**2-Methylguanosine**

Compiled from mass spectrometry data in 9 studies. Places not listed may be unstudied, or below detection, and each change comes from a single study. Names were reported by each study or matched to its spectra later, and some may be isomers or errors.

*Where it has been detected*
  blood serum (Homo sapiens) [2 studies]
  head (Drosophila melanogaster) [1 study]
  cultured cells (Eggerthella lenta) [1 study]
  cultured cells (Fusobacterium nucleatum) [1 study]
  feces (Homo sapiens) [1 study]
  blood plasma (Homo sapiens) [1 study]
  thyroid (Homo sapiens) [1 study]
  urine (Homo sapiens) [1 study]
  liver (Macaca fascicularis) [1 study]
  blood serum (Macaca fascicularis) [1 study]
  hepatic portal vein serum (Macaca fascicularis) [1 study]
  cerebral cortex (Mus musculus) [1 study]

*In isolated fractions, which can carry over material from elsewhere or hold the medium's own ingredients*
  cultured cells, culture medium (Veillonella parvula) [1 study]

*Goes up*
  immediately after race walking vs before exercise, in serum of male student race walkers: 1.6× (n=19)
  gallstone disease with Liver-Gallbladder Damp-Heat syndrome vs healthy, in serum of adult humans with gallstone disease vs serum of adult humans: 1.7× (n=28)
  48 h vs 6 h of growth in BHI-R medium, in anaerobic liquid cultures of Eggerthella lenta (cells and medium): 1.6× (n=3)
  48 h vs 6 h of growth in CHG-R medium, in anaerobic liquid cultures of Eggerthella lenta (cells and medium): 1.8× (n=3)
  48 h vs 6 h of growth in Gifu-R medium, in anaerobic liquid cultures of Eggerthella lenta (cells and medium): 1.9× (n=3)
  exclusive enteral nutrition diet vs omnivore diet, in stool of healthy adult volunteers: 1.9× (n=10)